Protein abundance in whole-cell lysate of human Jurkat T cells [1-285 of 3992]

Jurkat is a catalogue cell line derived from a human T-cell acute lymphoblastic leukemia and is widely used to study T-cell receptor signalling. Here, unfractionated whole-cell lysate was digested and profiled by label-free mass spectrometry. It serves as the total-proteome reference against which cell-surface photoproximity labeling is compared.

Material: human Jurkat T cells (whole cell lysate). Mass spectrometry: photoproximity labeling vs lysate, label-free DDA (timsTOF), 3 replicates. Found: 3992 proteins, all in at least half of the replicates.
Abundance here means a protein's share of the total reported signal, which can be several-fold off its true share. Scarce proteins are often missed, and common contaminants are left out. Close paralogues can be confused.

Gene name,Accession,Name,Amount (ppm)
GAPDH,P04406,Glyceraldehyde-3-phosphate dehydrogenase,17000
ENO1,P06733,Alpha-enolase,14000
PPIA,P62937,Peptidyl-prolyl cis-trans isomerase A,13000
HSP90AB1,P08238,Heat shock protein HSP 90-beta,10000
HSPA8,P11142,Heat shock cognate 71 kDa protein,10000
H1-5,P16401,Histone H1.5,9100
TUBB,P07437,Tubulin beta chain,8900
EEF2,P13639,Elongation factor 2,8100
HSPD1,P10809,"60 kDa heat shock protein, mitochondrial",7600
PFN1,P07737,Profilin-1,7300
EEF1A1,P68104,Elongation factor 1-alpha 1,7200
H4C1,P62805,Histone H4,6400
PGK1,P00558,Phosphoglycerate kinase 1,5900
RPS27A,P62979,Ubiquitin-ribosomal protein eS31 fusion protein,5900
HSP90AA1,P07900,Heat shock protein HSP 90-alpha,5600
UBC,P0CG48,Polyubiquitin-C,5600
LDHB,P07195,L-lactate dehydrogenase B chain,5500
PRDX1,Q06830,Peroxiredoxin-1,5100
LDHA,P00338,L-lactate dehydrogenase A chain,5000
PKM,P14618,Pyruvate kinase PKM,4500
LCP1,P13796,Plastin-2,4400
GSTP1,P09211,Glutathione S-transferase P,4300
NCL,P19338,Nucleolin,4200
HNRNPA2B1,P22626,Heterogeneous nuclear ribonucleoproteins A2/B1,4100
HNRNPK,P61978,Heterogeneous nuclear ribonucleoprotein K,4100
ALDOA,P04075,Fructose-bisphosphate aldolase A,3900
C1QBP,Q07021,"Complement component 1 Q subcomponent-binding protein, mitochondrial",3800
CALR,P27797,Calreticulin,3700
CCT5,P48643,T-complex protein 1 subunit epsilon,3600
MIF,P14174,Macrophage migration inhibitory factor,3600
RPLP1,P05386,Large ribosomal subunit protein P1,3600
VIM,P08670,Vimentin,3300
RPLP2,P05387,Large ribosomal subunit protein P2,3300
YWHAZ,P63104,14-3-3 protein zeta/delta,3200
HNRNPU,Q00839,Heterogeneous nuclear ribonucleoprotein U,3200
SOD1,P00441,Superoxide dismutase [Cu-Zn],3100
TXN,P10599,Thioredoxin,3100
CFL1,P23528,Cofilin-1,2800
CORO1A,P31146,Coronin-1A,2800
RBBP4,Q09028,Histone-binding protein RBBP4,2800
RAN,P62826,GTP-binding nuclear protein Ran,2800
SPTBN1,Q01082,"Spectrin beta chain, non-erythrocytic 1",2800
ARHGDIB,P52566,Rho GDP-dissociation inhibitor 2,2700
HNRNPD,Q14103,Heterogeneous nuclear ribonucleoprotein D0,2700
HSPA5,P11021,Endoplasmic reticulum chaperone BiP,2600
ADA,P00813,Adenosine deaminase,2600
ATP5F1A,P25705,"ATP synthase F(1) complex subunit alpha, mitochondrial",2500
HSP90AA2P,Q14568,Heat shock protein HSP 90-alpha A2,2400
RPL6,Q02878,Large ribosomal subunit protein eL6,2400
YWHAQ,P27348,14-3-3 protein theta,2400
RPS8,P62241,Small ribosomal subunit protein eS8,2300
TKT,P29401,Transketolase,2200
PTBP1,P26599,Polypyrimidine tract-binding protein 1,2200
PTGES3,Q15185,Prostaglandin E synthase 3,2200
PEBP1,P30086,Phosphatidylethanolamine-binding protein 1,2100
RPL7,P18124,Large ribosomal subunit protein uL30,2100
PGAM1,P18669,Phosphoglycerate mutase 1,2100
TCP1,P17987,T-complex protein 1 subunit alpha,2100
CCT6A,P40227,T-complex protein 1 subunit zeta,2100
RANBP1,P43487,Ran-specific GTPase-activating protein,2100
YWHAE,P62258,14-3-3 protein epsilon,2100
MDH2,P40926,"Malate dehydrogenase, mitochondrial",2100
ATP5F1B,P06576,"ATP synthase F(1) complex subunit beta, mitochondrial",2100
NAP1L1,P55209,Nucleosome assembly protein 1-like 1,2100
HNRNPA3,P51991,Heterogeneous nuclear ribonucleoprotein A3,2100
PSMD11,O00231,26S proteasome non-ATPase regulatory subunit 11,2000
SFPQ,P23246,"Splicing factor, proline- and glutamine-rich",2000
NPM1,P06748,Nucleophosmin,2000
UBA1,P22314,Ubiquitin-like modifier-activating enzyme 1,2000
PDIA3,P30101,Protein disulfide-isomerase A3,2000
CCT2,P78371,T-complex protein 1 subunit beta,2000
ANP32A,P39687,Acidic leucine-rich nuclear phosphoprotein 32 family member A,1900
RPLP0,P05388,Large ribosomal subunit protein uL10,1900
CCT7,Q99832,T-complex protein 1 subunit eta,1900
VCP,P55072,Transitional endoplasmic reticulum ATPase,1900
CCT3,P49368,T-complex protein 1 subunit gamma,1900
GDI2,P50395,Rab GDP dissociation inhibitor beta,1900
WDR1,O75083,WD repeat-containing protein 1,1900
XRCC5,P13010,X-ray repair cross-complementing protein 5,1900
GPI,P06744,Glucose-6-phosphate isomerase,1900
G3BP1,Q13283,Ras GTPase-activating protein-binding protein 1,1900
XRCC6,P12956,X-ray repair cross-complementing protein 6,1900
RPS6,P62753,Small ribosomal subunit protein eS6,1900
ANXA1,P04083,Annexin A1,1800
RPL19,P84098,Large ribosomal subunit protein eL19,1800
CCT8,P50990,T-complex protein 1 subunit theta,1800
EEF1D,P29692,Elongation factor 1-delta,1800
TPI1,P60174,Triosephosphate isomerase,1800
RPLP0P6,Q8NHW5,Putative ribosomal protein uL10-like,1800
SET,Q01105,Protein SET,1800
RPS7,P62081,Small ribosomal subunit protein eS7,1800
HNRNPH1,P31943,Heterogeneous nuclear ribonucleoprotein H,1800
IDH2,P48735,"Isocitrate dehydrogenase [NADP], mitochondrial",1700
RACK1,P63244,Small ribosomal subunit protein RACK1,1700
STIP1,P31948,Stress-induced-phosphoprotein 1,1700
RPSA,P08865,Small ribosomal subunit protein uS2,1700
DDX5,P17844,Probable ATP-dependent RNA helicase DDX5,1700
MSN,P26038,Moesin,1700
PAICS,P22234,Bifunctional phosphoribosylaminoimidazole carboxylase/phosphoribosylaminoimidazole succinocarboxamide synthetase,1700
SRSF1,Q07955,Serine/arginine-rich splicing factor 1,1700
ARHGDIA,P52565,Rho GDP-dissociation inhibitor 1,1700
HSPA9,P38646,"Stress-70 protein, mitochondrial",1600
RPL10A,P62906,Large ribosomal subunit protein uL1,1600
ALYREF,Q86V81,THO complex subunit 4,1600
PSMA5,P28066,Proteasome subunit alpha type-5,1600
NME2,P22392,Nucleoside diphosphate kinase B,1600
FABP5,Q01469,Fatty acid-binding protein 5,1600
HNRNPM,P52272,Heterogeneous nuclear ribonucleoprotein M,1600
TAGLN2,P37802,Transgelin-2,1600
RPL7A,P62424,Large ribosomal subunit protein eL8,1600
ERH,P84090,Enhancer of rudimentary homolog,1500
YBX1,P67809,Y-box-binding protein 1,1500
RPS5,P46782,Small ribosomal subunit protein uS7,1500
MYL6,P60660,Myosin light polypeptide 6,1500
HADH,Q16836,"Hydroxyacyl-coenzyme A dehydrogenase, mitochondrial",1500
SPTAN1,Q13813,"Spectrin alpha chain, non-erythrocytic 1",1500
RPS3A,P61247,Small ribosomal subunit protein eS1,1500
RPL23A,P62750,Large ribosomal subunit protein uL23,1500
PSME1,Q06323,Proteasome activator complex subunit 1,1500
RPS2,P15880,Small ribosomal subunit protein uS5,1500
APEX1,P27695,DNA repair nuclease/redox regulator APEX1,1500
HNRNPL,P14866,Heterogeneous nuclear ribonucleoprotein L,1500
PPA1,Q15181,Inorganic pyrophosphatase,1400
KPNB1,Q14974,Importin subunit beta-1,1400
ERI3,O43414,ERI1 exoribonuclease 3,1400
CBX3,Q13185,Chromobox protein homolog 3,1400
PGD,P52209,"6-phosphogluconate dehydrogenase, decarboxylating",1400
HSP90B1,P14625,Endoplasmin,1400
LMNB1,P20700,Lamin-B1,1400
HMGB2,P26583,High mobility group protein B2,1400
HNRNPDL,O14979,Heterogeneous nuclear ribonucleoprotein D-like,1400
SETSIP,P0DME0,Protein SETSIP,1400
EIF4A3,P38919,Eukaryotic initiation factor 4A-III,1400
PARK7,Q99497,Parkinson disease protein 7,1400
ANP32B,Q92688,Acidic leucine-rich nuclear phosphoprotein 32 family member B,1400
MYH9,P35579,Myosin-9,1400
NASP,P49321,Nuclear autoantigenic sperm protein,1400
TUFM,P49411,"Elongation factor Tu, mitochondrial",1400
HMGB1,P09429,High mobility group protein B1,1300
RPL27A,P46776,Large ribosomal subunit protein uL15,1300
PCBP1,Q15365,Poly(rC)-binding protein 1,1300
NACA,E9PAV3,"Nascent polypeptide-associated complex subunit alpha, muscle-specific form",1300
RBM3,P98179,RNA-binding protein 3,1300
DNAJA1,P31689,DnaJ homolog subfamily A member 1,1300
RPL18,Q07020,Large ribosomal subunit protein eL18,1300
RPL3,P39023,Large ribosomal subunit protein uL3,1300
SRSF3,P84103,Serine/arginine-rich splicing factor 3,1300
PRKCSH,P14314,Glucosidase 2 subunit beta,1300
SUB1,P53999,Activated RNA polymerase II transcriptional coactivator p15,1300
ATIC,P31939,Bifunctional purine biosynthesis protein ATIC,1200
YWHAB,P31946,14-3-3 protein beta/alpha,1200
NME2P1,O60361,Putative nucleoside diphosphate kinase,1200
RPL5,P46777,Large ribosomal subunit protein uL18,1200
CLTC,Q00610,Clathrin heavy chain 1,1200
FLNA,P21333,Filamin-A,1200
SYNCRIP,O60506,Heterogeneous nuclear ribonucleoprotein Q,1200
RPS15,P62841,Small ribosomal subunit protein uS19,1200
FASN,P49327,Fatty acid synthase,1200
HSPA4,P34932,Heat shock 70 kDa protein 4,1200
DDX21,Q9NR30,Nucleolar RNA helicase 2,1200
MTHFD1,P11586,"C-1-tetrahydrofolate synthase, cytoplasmic",1200
RPS18,P62269,Small ribosomal subunit protein uS13,1100
IPO5,O00410,Importin-5,1100
TRIM28,Q13263,Transcription intermediary factor 1-beta,1100
UBE2L3,P68036,Ubiquitin-conjugating enzyme E2 L3,1100
SND1,Q7KZF4,Staphylococcal nuclease domain-containing protein 1,1100
CAPZA1,P52907,F-actin-capping protein subunit alpha-1,1100
ILF3,Q12906,Interleukin enhancer-binding factor 3,1100
BANF1,O75531,Barrier-to-autointegration factor,1100
YWHAG,P61981,14-3-3 protein gamma,1100
PPP2R1A,P30153,Serine/threonine-protein phosphatase 2A 65 kDa regulatory subunit A alpha isoform,1100
ATM,Q13315,Serine-protein kinase ATM,1100
ACOT7,O00154,Cytosolic acyl coenzyme A thioester hydrolase,1100
SNU13,P55769,NHP2-like protein 1,1100
APRT,P07741,Adenine phosphoribosyltransferase,1100
PSME2,Q9UL46,Proteasome activator complex subunit 2,1100
RPL12,P30050,Large ribosomal subunit protein uL11,1100
DDX1,Q92499,ATP-dependent RNA helicase DDX1,1100
RPS17,P08708,Small ribosomal subunit protein eS17,1100
PCNA,P12004,Proliferating cell nuclear antigen,1100
CAPRIN1,Q14444,Caprin-1,1100
HNRNPR,O43390,Heterogeneous nuclear ribonucleoprotein R,1100
DDX17,Q92841,Probable ATP-dependent RNA helicase DDX17,1000
PRDX3,P30048,"Thioredoxin-dependent peroxide reductase, mitochondrial",1000
U2AF2,P26368,Splicing factor U2AF 65 kDa subunit,1000
MACROH2A1,O75367,Core histone macro-H2A.1,1000
HSPE1,P61604,"10 kDa heat shock protein, mitochondrial",1000
DHX9,Q08211,ATP-dependent RNA helicase A,1000
RPL4,P36578,Large ribosomal subunit protein uL4,1000
RBM8A,Q9Y5S9,RNA-binding protein 8A,1000
RBBP7,Q16576,Histone-binding protein RBBP7,1000
KHSRP,Q92945,Far upstream element-binding protein 2,1000
CLIC1,O00299,Chloride intracellular channel protein 1,1000
CARHSP1,Q9Y2V2,Calcium-regulated heat-stable protein 1,1000
COX5A,P20674,"Cytochrome c oxidase subunit 5A, mitochondrial",1000
MATR3,P43243,Matrin-3,990
RPL14,P50914,Large ribosomal subunit protein eL14,990
MAT2A,P31153,S-adenosylmethionine synthase isoform type-2,980
PDIA6,Q15084,Protein disulfide-isomerase A6,980
STMN1,P16949,Stathmin,980
BTF3,P20290,Transcription factor BTF3,980
P4HB,P07237,Protein disulfide-isomerase,980
ITPR1,Q14643,"Inositol 1,4,5-trisphosphate-gated calcium channel ITPR1",970
PRPF19,Q9UMS4,Pre-mRNA-processing factor 19,970
PTMA,P06454,Prothymosin alpha,970
HNRNPAB,Q99729,Heterogeneous nuclear ribonucleoprotein A/B,970
ABRACL,Q9P1F3,Costars family protein ABRACL,970
SSB,P05455,Lupus La protein,960
PARP1,P09874,Poly [ADP-ribose] polymerase 1,960
EEF1B2,P24534,Elongation factor 1-beta,950
PHB1,P35232,Prohibitin 1,950
KHDRBS1,Q07666,"KH domain-containing, RNA-binding, signal transduction-associated protein 1",950
RPS12,P25398,Small ribosomal subunit protein eS12,950
PCBP2,Q15366,Poly(rC)-binding protein 2,950
IFI16,Q16666,Gamma-interferon-inducible protein 16,940
RPS13,P62277,Small ribosomal subunit protein uS15,940
HINT1,P49773,Adenosine 5'-monophosphoramidase HINT1,940
KPNA2,P52292,Importin subunit alpha-1,930
CFL2,Q9Y281,Cofilin-2,930
PA2G4,Q9UQ80,Proliferation-associated protein 2G4,920
FKBP1A,P62942,Peptidyl-prolyl cis-trans isomerase FKBP1A,920
USP14,P54578,Ubiquitin carboxyl-terminal hydrolase 14,910
HNRNPH3,P31942,Heterogeneous nuclear ribonucleoprotein H3,900
CUTA,O60888,Protein CutA,900
CANX,P27824,Calnexin,900
CDC42,P60953,Cell division control protein 42 homolog,900
PPIAL4A,Q9Y536,Peptidyl-prolyl cis-trans isomerase A-like 4A,900
RPS11,P62280,Small ribosomal subunit protein uS17,890
PSMA1,P25786,Proteasome subunit alpha type-1,890
SRP9,P49458,Signal recognition particle 9 kDa protein,890
H3-7,Q5TEC6,Histone H3-7,880
RCC2,Q9P258,Protein RCC2,880
RPA1,P27694,Replication protein A 70 kDa DNA-binding subunit,880
PSMC2,P35998,26S proteasome regulatory subunit 7,880
SERBP1,Q8NC51,SERPINE1 mRNA-binding protein 1,880
CAPZB,P47756,F-actin-capping protein subunit beta,880
PRDX6,P30041,Peroxiredoxin-6,880
DUT,P33316,"Deoxyuridine 5'-triphosphate nucleotidohydrolase, mitochondrial",870
EPRS1,P07814,Bifunctional glutamate/proline--tRNA ligase,870
FUBP1,Q96AE4,Far upstream element-binding protein 1,860
NCOR1,O75376,Nuclear receptor corepressor 1,860
CSE1L,P55060,Exportin-2,860
PRDX5,P30044,"Peroxiredoxin-5, mitochondrial",860
PSMA2,P25787,Proteasome subunit alpha type-2,860
LRRC59,Q96AG4,Leucine-rich repeat-containing protein 59,860
PNP,P00491,Purine nucleoside phosphorylase,850
TPM4,P67936,Tropomyosin alpha-4 chain,840
PPIB,P23284,Peptidyl-prolyl cis-trans isomerase B,840
DPYSL2,Q16555,Dihydropyrimidinase-related protein 2,840
AHCY,P23526,Adenosylhomocysteinase,840
PSMA6,P60900,Proteasome subunit alpha type-6,830
SRP14,P37108,Signal recognition particle 14 kDa protein,830
YARS1,P54577,"Tyrosine--tRNA ligase, cytoplasmic",830
RPL13,P26373,Large ribosomal subunit protein eL13,820
RPS14,P62263,Small ribosomal subunit protein uS11,820
RPL13AP3,Q6NVV1,Putative ribosomal protein uL13-like,820
GLRX3,O76003,Glutaredoxin-3,820
GOT2,P00505,"Aspartate aminotransferase, mitochondrial",810
CLNS1A,P54105,Methylosome subunit pICln,810
H2AZ2,Q71UI9,Histone H2A.V,810
SON,P18583,Protein SON,810
ACLY,P53396,ATP-citrate synthase,810
GNB1,P62873,Guanine nucleotide-binding protein G(I)/G(S)/G(T) subunit beta-1,810
UBE2N,P61088,Ubiquitin-conjugating enzyme E2 N,810
PSMC3,P17980,26S proteasome regulatory subunit 6A,800
ESD,P10768,S-formylglutathione hydrolase,790
RPS27,P42677,Small ribosomal subunit protein eS27,790
HPRT1,P00492,Hypoxanthine-guanine phosphoribosyltransferase,790
TUBB4B,P68371,Tubulin beta-4B chain,790
DYNC1H1,Q14204,Cytoplasmic dynein 1 heavy chain 1,790
MDH1,P40925,"Malate dehydrogenase, cytoplasmic",780
SHMT2,P34897,"Serine hydroxymethyltransferase, mitochondrial",780
ANP32E,Q9BTT0,Acidic leucine-rich nuclear phosphoprotein 32 family member E,780
IMPDH2,P12268,Inosine-5'-monophosphate dehydrogenase 2,770
MCM4,P33991,DNA replication licensing factor MCM4,770
CHORDC1,Q9UHD1,Cysteine and histidine-rich domain-containing protein 1,770
RPL17,P18621,Large ribosomal subunit protein uL22,770
NUDC,Q9Y266,Nuclear migration protein nudC,770
ATP5PB,P24539,"ATP synthase peripheral stalk subunit b, mitochondrial",770
AHSA1,O95433,Activator of 90 kDa heat shock protein ATPase homolog 1,770
PAK2,Q13177,Serine/threonine-protein kinase PAK 2,760
ACAT2,Q9BWD1,"Acetyl-CoA acetyltransferase, cytosolic",760
TBCA,O75347,Tubulin-specific chaperone A,750
HSPH1,Q92598,Heat shock protein 105 kDa,750
GART,P22102,Trifunctional purine biosynthetic protein adenosine-3,750

Glycolytic enzymes (GAPDH, ENO1, PGK1, LDHA, LDHB, PKM), cytosolic chaperones and translation factors lead the list, as expected for a whole-cell proteome. Leukocyte-enriched proteins such as plastin-2 (LCP1), coronin-1A, Rho GDP-dissociation inhibitor 2 (ARHGDIB) and adenosine deaminase rank high, consistent with the lymphoid origin of the line.